BNA5 (Kynureninase), Saccharomyces cerevisiae

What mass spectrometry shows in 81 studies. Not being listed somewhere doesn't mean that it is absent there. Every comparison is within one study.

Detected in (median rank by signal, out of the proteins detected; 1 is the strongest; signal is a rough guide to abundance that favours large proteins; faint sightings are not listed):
• colonies: rank 710 of 2500 (1 study)
• meiotic cells: rank 770 of 2600 (1 study)
• cultured cells: rank 1200 of 3000 (72 studies, middle half 810 to 1500)

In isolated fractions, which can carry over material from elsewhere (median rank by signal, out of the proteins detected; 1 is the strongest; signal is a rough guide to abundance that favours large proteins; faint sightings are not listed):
• cultured cells, vacuoles: rank 510 of 2000 (1 study)

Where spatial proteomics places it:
• cytosol: yeast cells

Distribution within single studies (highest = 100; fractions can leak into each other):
• fractions of cultured cells: whole 100, ER membranes, Rtn1 immunoisolation 6, crude membranes 3, carbonate-washed membranes 1
• fractions of cultured cells: 100 kDa filter retentate 100, 50 kDa filter retentate 54
• fractions of cultured cells: cytosol 100, 6,000 g pellet 6, 1,000 g pellet 6, 12,000 g pellet 5, down to 3,000 g pellet 3

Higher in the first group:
• tunicamycin (4 h) vs untreated, in wild-type Saccharomyces cerevisiae cells grown in SCD medium: 3.5x (n=4)
• rpn4 deletion vs wild type, both untreated, in wild-type Saccharomyces cerevisiae cells grown in SCD medium: 1.5x (n=4)
• tunicamycin (4 h) vs untreated, in rpn4 deletion cells, in wild-type Saccharomyces cerevisiae cells grown in SCD medium: 1.9x (n=4)
• 42 °C for 30 min then recovery at 25 °C vs 25 °C, in soluble fraction of Saccharomyces cerevisiae cultures: 1.6x (n=3)
• nitrogen limitation (C/N 30) vs carbon limitation, in Saccharomyces cerevisiae chemostat cultures at dilution rate 0.2 per hour: 2x (n=2)
• nitrogen limitation (C/N 50) vs carbon limitation, in Saccharomyces cerevisiae chemostat cultures at dilution rate 0.2 per hour: 3.2x (n=2)
• nitrogen limitation (C/N 115) vs carbon limitation, in Saccharomyces cerevisiae chemostat cultures at dilution rate 0.2 per hour: 4.2x (n=2)
• 42 °C for 60 min vs 25 °C, Hsf1-depleted Msn2/4-deleted cells, in Saccharomyces cerevisiae cells: quantified only in Mutant pellet 42C (n=3)
• 37 °C for 60 min vs 25 °C, Hsf1-depleted Msn2/4-deleted cells, in Saccharomyces cerevisiae cells: quantified only in Mutant pellet 37C (n=3)
• Hsf1 depletion with Msn2/Msn4 deletion vs wild type, at 37 °C for 60 min, in Saccharomyces cerevisiae cells: quantified only in Mutant pellet 37C (n=3)
• ubc4 deletion vs wild type, in exponentially growing Saccharomyces cerevisiae W303 cells in YEPD medium at 25 °C: 1.4x (n=3)
• shaking vs static culture, in Saccharomyces cerevisiae yeast cells grown in YPD medium: 3.1x (n=3)
• desiccated and rehydrated soluble fraction vs total lysate, in clarified lysate of Saccharomyces cerevisiae BY4742 cells from log-phase culture: 2.6x (n=3)
• 8 mM DTT (2 h) vs untreated, in whole-cell homogenate of Saccharomyces cerevisiae (strain SSY122) cells grown in SCD medium: 2x (n=3)
• 2 ug/ml tunicamycin (3 h) vs untreated, in whole-cell homogenate of Saccharomyces cerevisiae (strain SSY122) cells grown in SCD medium: 2.3x (n=3)
• ethanol vs glucose as carbon source, wild type, in Saccharomyces cerevisiae cells: 1.8x (n=4)
• prior heat shock vs no heat shock, 1 h glucose starvation, in haploid Saccharomyces cerevisiae cells grown in SCD medium: 2.8x (n=4)
• prior heat shock vs no heat shock, 20 h glucose starvation, in haploid Saccharomyces cerevisiae cells grown in SCD medium: 2.1x (n=4)

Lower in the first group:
• NatA knockout vs wild type, both grown on glycerol, in BY4741 yeast cells: 3.7x (n=3)
• spe1 deletion vs wild type, both under 6 h nitrogen starvation, in Saccharomyces cerevisiae BY4741 yeast cells: 3.3x (n=4)
• oleate vs glucose as carbon source, in whole cells of Saccharomyces cerevisiae strain BY4741: 1.9x (n=4)